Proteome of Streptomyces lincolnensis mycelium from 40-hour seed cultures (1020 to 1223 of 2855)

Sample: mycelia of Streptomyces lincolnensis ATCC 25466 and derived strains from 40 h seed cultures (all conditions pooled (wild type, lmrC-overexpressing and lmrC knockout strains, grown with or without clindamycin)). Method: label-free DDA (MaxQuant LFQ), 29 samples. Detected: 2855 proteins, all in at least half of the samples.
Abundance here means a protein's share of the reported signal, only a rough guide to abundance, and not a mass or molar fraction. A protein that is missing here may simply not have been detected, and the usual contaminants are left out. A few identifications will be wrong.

1020. trpD, Anthranilate phosphoribosyltransferase OS; 0.014%
1021. mtnA, Methylthioribose-1-phosphate isomerase OS; 0.014%
1022. SLINC_3963, LacI family transcriptional regulator OS; 0.014%
1023. SLINC_2219, Ferredoxin subunit of phenylpropionate dioxygenase OS; 0.014%
1024. SLINC_6235, DNA topoisomerase (ATP-hydrolyzing) OS; 0.014%
1025. SLINC_8090, Methylmalonyl-CoA mutase OS; 0.014%
1026. SLINC_1731, Uncharacterized protein; 0.014%, found in 26 of 29
1027. SLINC_5793, Transcriptional regulator OS; 0.014%
1028. SLINC_3514, Hydrolase OS; 0.014%
1029. SLINC_5907, ABC transporter permease protein OS; 0.013%
1030. SLINC_5200, Betaine aldehyde dehydrogenase OS; 0.013%
1031. SLINC_0480, Threonine dehydratase OS; 0.013%
1032. SLINC_2928, Nitrogen regulatory protein P-II OS; 0.013%
1033. SLINC_3630, DeoR-family transcriptional regulator OS; 0.013%
1034. SLINC_6266, Uncharacterized protein; 0.013%, found in 25 of 29
1035. SLINC_3434, Phosphomannomutase/phosphoglucomutase OS; 0.013%
1036. SLINC_2899, Metal uptake regulation protein OS; 0.013%
1037. SLINC_1812, Glutamine synthetase OS; 0.013%, found in 26 of 29
1038. SLINC_2354, Glutamate synthase subunit beta OS; 0.013%
1039. SLINC_3815, Integral membrane ATPase OS; 0.013%, found in 26 of 29
1040. SLINC_1167, Glycerophosphoryl diester phosphodiesterase OS; 0.013%
1041. murG, UDP-N-acetylglucosamine--N-acetylmuramyl-(pentapeptide) pyrophosphoryl-undecaprenol N-acetylglucosamine transferase OS; 0.013%
1042. murT, Ligase OS; 0.013%
1043. SLINC_4839, Uncharacterized protein; 0.013%
1044. SLINC_4300, Uncharacterized protein; 0.013%
1045. SLINC_3894, tRNA/rRNA methyltransferase OS; 0.013%
1046. SLINC_5140, Serine/threonine protein kinase OS; 0.013%
1047. SLINC_6260, Thiosulfate sulfurtransferase OS; 0.013%
1048. SLINC_7871, Zn-dependent oxidoreductase, NADPH:quinone reductase OS; 0.013%, found in 28 of 29
1049. SLINC_7386, Uncharacterized protein; 0.013%
1050. SLINC_4766, Uncharacterized protein; 0.013%
1051. SLINC_1614, Glycosyl transferase OS; 0.013%
1052. SLINC_1695, Hydrolase OS; 0.013%
1053. SLINC_6746, Hydroxydechloroatrazine ethylaminohydrolase OS; 0.013%, found in 28 of 29
1054. SLINC_0684, Uncharacterized protein; 0.013%
1055. SLINC_6184, Glutamate transporter permease OS; 0.013%
1056. SLINC_6003, Transcription regulator AsnC/Lrp ligand binding domain-containing protein; 0.013%
1057. A0A1B1M215, Ribonuclease H OS; 0.013%
1058. SLINC_0431, Uncharacterized protein; 0.013%
1059. SLINC_3269, 2-hydroxyhepta-2,4-diene-1,7-dioate isomerase OS; 0.013%
1060. SLINC_5366, Aminotransferase AlaT OS; 0.013%
1061. SLINC_7270, Acetolactate synthase OS; 0.013%, found in 27 of 29
1062. SLINC_7807, Secreted protein OS; 0.013%
1063. SLINC_3020, Folylpolyglutamate synthase OS; 0.013%
1064. SLINC_6140, Uncharacterized protein; 0.013%
1065. SLINC_3725, Epoxide hydrolase OS; 0.013%
1066. SLINC_4436, TAP domain protein OS; 0.013%
1067. SLINC_4836, Uroporphyrin-III C-methyltransferase/uroporphyrinogen-III synthase OS; 0.013%
1068. SLINC_4902, Decarboxylase OS; 0.013%
1069. SLINC_6464, Uncharacterized protein; 0.013%, found in 28 of 29
1070. SLINC_1189, Putative oxidoreductase OS; 0.013%
1071. SLINC_4266, ParB; 0.013%
1072. hmgA, Homogentisate 1,2-dioxygenase OS; 0.013%, found in 25 of 29
1073. SLINC_1072, Uncharacterized protein; 0.013%, found in 26 of 29
1074. SLINC_0346, Iron transport lipoprotein OS; 0.013%
1075. SLINC_5589, Uncharacterized protein; 0.013%
1076. SLINC_3147, Acetolactate synthase OS; 0.013%, found in 25 of 29
1077. SLINC_6393, Cytoplasmic protein OS; 0.013%
1078. SLINC_5582, Uncharacterized protein; 0.013%
1079. SLINC_1147, ATP/GTP-binding protein OS; 0.013%, found in 28 of 29
1080. SLINC_1270, ABC transporter transmembrane subunit OS; 0.013%, found in 27 of 29
1081. SLINC_0077, Putative acyl-CoA dehydrogenase OS; 0.013%
1082. SLINC_4856, Two-component system response regulator OS; 0.013%
1083. SLINC_5581, Uncharacterized protein; 0.012%
1084. SLINC_0110, Uncharacterized protein; 0.012%
1085. SLINC_4346, Acyl-CoA dehydrogenase OS; 0.012%
1086. SLINC_5494, Peptide transport system integral membrane protein OS; 0.012%, found in 27 of 29
1087. SLINC_5923, Short chain dehydrogenase OS; 0.012%
1088. SLINC_2403, Pseudouridine synthase OS; 0.012%
1089. SLINC_1231, Pyruvate carboxylase OS; 0.012%, found in 28 of 29
1090. SLINC_0572, Uncharacterized protein; 0.012%, found in 24 of 29
1091. hisF, Imidazole glycerol phosphate synthase subunit HisF OS; 0.012%
1092. SLINC_5139, Glycerol phosphate dehydrogenase OS; 0.012%, found in 28 of 29
1093. SLINC_3564, UDP-glucose 4-epimerase OS; 0.012%
1094. gmk, Guanylate kinase OS; 0.012%
1095. SLINC_3603, Exodeoxyribonuclease (Secreted protein) OS; 0.012%
1096. apeB, Probable M18 family aminopeptidase 2 OS; 0.012%
1097. SLINC_4219, Serine/threonineprotein kinase OS; 0.012%
1098. SLINC_4560, Purine phosphoribosyltransferase OS; 0.012%
1099. SLINC_3149, Cgl0159-like domain-containing protein; 0.012%, found in 25 of 29
1100. SLINC_2047, Iron-siderophore uptake system ATP-binding protein OS; 0.012%
1101. SLINC_3346, Dehydrogenase OS; 0.012%
1102. SLINC_0221, Cation-transporting P-type ATPase OS; 0.012%, found in 28 of 29
1103. A9Y8S9, Transaldolase OS; 0.012%, found in 20 of 29
1104. SLINC_6938, Protein-arginine deiminase C-terminal domain-containing protein; 0.012%
1105. SLINC_4566, Iron-sulfur-binding reductase OS; 0.012%
1106. SLINC_2122, Precorrin-8X methylmutase OS; 0.012%
1107. SLINC_2256, Mycothiol-dependent maleylpyruvate isomerase OS; 0.012%
1108. SLINC_0238, LmbE; 0.012%, found in 28 of 29
1109. SLINC_1465, Immunity protein 21 of polymorphic toxin system; 0.012%, found in 23 of 29
1110. SLINC_3515, Uncharacterized protein; 0.012%
1111. SLINC_7409, Microbial-type PARG catalytic domain-containing protein; 0.012%
1112. SLINC_5548, ATP-dependent RNA helicase OS; 0.012%
1113. SLINC_2483, Response regulator OS; 0.012%, found in 23 of 29
1114. SLINC_2028, Pseudouridine synthase OS; 0.012%
1115. SLINC_3900, Response regulator OS; 0.012%
1116. SLINC_1888, Uncharacterized protein; 0.012%
1117. SLINC_8066, Activator of Hsp90 ATPase 1 family protein OS; 0.012%
1118. SLINC_6139, Uncharacterized protein; 0.012%
1119. SLINC_6541, Transcriptional regulator OS; 0.012%
1120. SLINC_5896, Amino acid adenylation domain-containing protein OS; 0.012%
1121. aroK, Shikimate kinase OS; 0.012%
1122. SLINC_4325, Serine/threonine protein kinase OS; 0.012%
1123. SLINC_6021, Uncharacterized protein; 0.012%
1124. SLINC_4270, Putative inner membrane protein translocase component YidC OS; 0.012%
1125. SLINC_3509, 4-hydroxybenzoate 3-monooxygenase OS; 0.012%
1126. leuC, 3-isopropylmalate dehydratase large subunit OS; 0.012%
1127. SLINC_4957, Fumarylacetoacetase OS; 0.012%
1128. whiA, Putative sporulation transcription regulator WhiA OS; 0.012%
1129. SLINC_6183, Glutamate transporter permease OS; 0.012%
1130. SLINC_5014, Adenosine deaminase OS; 0.012%
1131. SLINC_2780, IclR family transcriptional regulator OS; 0.012%
1132. SLINC_4840, Aminotransferase OS; 0.012%
1133. SLINC_7199, Polyprenyl synthatase OS; 0.012%
1134. SLINC_7784, Periplasmic binding protein OS; 0.012%
1135. SLINC_3480, Anti-sigma factor antagonist OS; 0.012%, found in 28 of 29
1136. SLINC_6745, Uricase OS; 0.012%, found in 28 of 29
1137. SLINC_0667, Oxidoreductase OS; 0.012%, found in 28 of 29
1138. SLINC_6023, Sugar transporter OS; 0.012%
1139. SLINC_3326, Oxidoreductase OS; 0.012%, found in 28 of 29
1140. lipA, Lipoyl synthase OS; 0.012%
1141. SLINC_6928, ABC transporter ATP-binding protein OS; 0.012%
1142. SLINC_3263, N-acetylglucosamine-6-phosphate deacetylase OS; 0.012%, found in 28 of 29
1143. SLINC_0259, LmbU; 0.012%, found in 25 of 29
1144. SLINC_0245, UDP-glucose 4-epimerase; 0.012%, found in 23 of 29
1145. SLINC_4947, NADH-quinone oxidoreductase OS; 0.012%, found in 28 of 29
1146. SLINC_2944, Uncharacterized protein; 0.012%
1147. SLINC_1924, Acyl-CoA dehydrogenase OS; 0.012%
1148. SLINC_0177, Putative transcriptional regulator OS; 0.012%
1149. SLINC_7712, Aldo/keto reductase OS; 0.011%
1150. trpE, Anthranilate synthase component 1 OS; 0.011%
1151. SLINC_0461, Putative FAD-binding dehydrogenase OS; 0.011%
1152. SLINC_4762, 2-amino-4-hydroxy-6-hydroxymethyldihydropteridine pyrophosphokinase OS; 0.011%
1153. SLINC_4985, Two-component system response regulator OS; 0.011%
1154. SLINC_6256, Uncharacterized protein; 0.011%
1155. SLINC_3454, Transcriptional regulator OS; 0.011%
1156. SLINC_3475, Di-tripeptide transporter OS; 0.011%
1157. SLINC_2144, IclR-family transcriptional regulator OS; 0.011%
1158. SLINC_2257, Zn-dependent hydrolase OS; 0.011%
1159. SLINC_3241, Decarboxylase OS; 0.011%, found in 27 of 29
1160. SLINC_2886, tRNA-dihydrouridine synthase OS; 0.011%
1161. SLINC_1651, Transcriptional regulator OS; 0.011%
1162. SLINC_1523, 3-ketoacyl-(Acyl-carrier-protein) reductase OS; 0.011%, found in 28 of 29
1163. SLINC_5092, Transcriptional regulator OS; 0.011%, found in 28 of 29
1164. hemA, Glutamyl-tRNA reductase OS; 0.011%
1165. SLINC_1864, Ferredoxin OS; 0.011%, found in 28 of 29
1166. truB, tRNA pseudouridine synthase B OS; 0.011%
1167. SLINC_2884, Aminotransferase; 0.011%, found in 27 of 29
1168. tmk, Thymidylate kinase OS; 0.011%
1169. SLINC_2400, 3-oxoacyl-ACP reductase OS; 0.011%
1170. SLINC_2458, Uncharacterized protein; 0.011%
1171. SLINC_2451, Two-component system sensor kinase OS; 0.011%, found in 28 of 29
1172. SLINC_7252, Beta-ketoadipyl-CoA thiolase OS; 0.011%, found in 25 of 29
1173. SLINC_4297, Secreted penicillin-binding protein OS; 0.011%
1174. egtA, Glutamate--cysteine ligase EgtA OS; 0.011%, found in 28 of 29
1175. SLINC_7613, Putative phenylacetic acid degradation protein OS; 0.011%, found in 25 of 29
1176. SLINC_1605, Ankyrin-like protein OS; 0.011%
1177. SLINC_2847, ABC transporter ATP-binding protein OS; 0.011%
1178. SLINC_2946, Oxidoreductase OS; 0.011%
1179. SLINC_3446, TIGR03089 family protein; 0.011%
1180. SLINC_6401, Dehydrogenase OS; 0.011%
1181. SLINC_3259, Glucanase OS; 0.011%, found in 28 of 29
1182. SLINC_1652, Putative ribulose-phosphate 3-epimerase OS; 0.011%, found in 28 of 29
1183. SLINC_6190, Transmembrane transport protein OS; 0.011%, found in 25 of 29
1184. SLINC_5935, Integral membrane protein OS; 0.011%, found in 28 of 29
1185. SLINC_0507, Methyltransferase OS; 0.011%
1186. SLINC_4473, Cold-shock domain-containing protein OS; 0.011%, found in 18 of 29
1187. trpB, Tryptophan synthase beta chain OS; 0.011%
1188. SLINC_5325, Luciferase family protein OS; 0.011%
1189. SLINC_6280, Potassium transporter OS; 0.011%
1190. SLINC_6512, Roadblock/LC7 family protein OS; 0.011%
1191. SLINC_7086, Alpha-mannosidase OS; 0.011%
1192. SLINC_3571, ABC transporter ATP-binding subunit OS; 0.011%
1193. SLINC_1576, Putative acetoacetyl-CoA synthetase OS; 0.011%, found in 28 of 29
1194. SLINC_1150, Sugar kinase OS; 0.011%
1195. SLINC_6858, Transferase OS; 0.011%, found in 28 of 29
1196. SLINC_7203, Uncharacterized protein; 0.011%, found in 27 of 29
1197. SLINC_3057, Alkaline d-peptidase OS; 0.011%, found in 23 of 29
1198. SLINC_7050, Beta-lactamase OS; 0.011%
1199. SLINC_6820, N5,N10-methylenetetrahydromethanopterin reductase OS; 0.011%, found in 22 of 29
1200. SLINC_3266, Oxidoreductase OS; 0.011%
1201. SLINC_3569, Secreted protein OS; 0.011%
1202. SLINC_6507, ABC transporter ATP-binding protein OS; 0.011%
1203. SLINC_3559, ATP/GTP-binding protein OS; 0.011%
1204. SLINC_4312, 3-hydroxybutyryl-CoA dehydrogenase OS; 0.011%
1205. SLINC_4211, Uncharacterized protein; 0.011%
1206. SLINC_0008, Dehydrogenase OS; 0.011%, found in 28 of 29
1207. SLINC_8095, DUF664 domain-containing protein; 0.011%
1208. SLINC_3148, Myo-inositol catabolism protein OS; 0.011%, found in 25 of 29
1209. mfd, Transcription-repair-coupling factor OS; 0.011%
1210. SLINC_5291, Two-component system response regulator OS; 0.011%
1211. pgl, 6-phosphogluconolactonase OS; 0.011%
1212. SLINC_8108, Hydrolase OS; 0.011%, found in 18 of 29
1213. SLINC_0404, Two-component system response regulator OS; 0.011%, found in 27 of 29
1214. SLINC_2594, Heme oxygenase OS; 0.011%, found in 28 of 29
1215. SLINC_4031, Putative bifunctional enzyme deaminase/reductase OS; 0.011%, found in 22 of 29
1216. SLINC_1732, Uncharacterized protein; 0.011%
1217. SLINC_3930, Uncharacterized protein; 0.011%
1218. SLINC_4148, ATP/GTP-binding protein OS; 0.011%
1219. SLINC_7200, Squalene-hopene cyclase OS; 0.011%, found in 25 of 29
1220. SLINC_2042, DNA repair protein RecN OS; 0.011%
1221. SLINC_5338, Uncharacterized protein; 0.011%
1222. SLINC_2669, Aha1 domain-containing protein OS; 0.01%
1223. SLINC_1195, Uncharacterized protein; 0.01%, found in 23 of 29